LAF3, Protein LONG AFTER FAR-RED 3 in Arabidopsis thaliana

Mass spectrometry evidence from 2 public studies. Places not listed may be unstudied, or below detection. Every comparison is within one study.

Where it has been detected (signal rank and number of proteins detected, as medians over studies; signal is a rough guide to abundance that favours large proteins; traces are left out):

* seed  #5400 of 7800 (1 study)

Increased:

* Cvi-0 vs Col-0, imbibed seeds, monosomal fraction, in seeds of Arabidopsis thaliana accession Cvi-0 vs seeds of Arabidopsis thaliana accession Col-0: 5.3× (n=3)

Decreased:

* imbibed (48 h) vs after-ripened seeds, monosomal fraction, in seeds of Arabidopsis thaliana accession Col-0: 6.7× (n=3)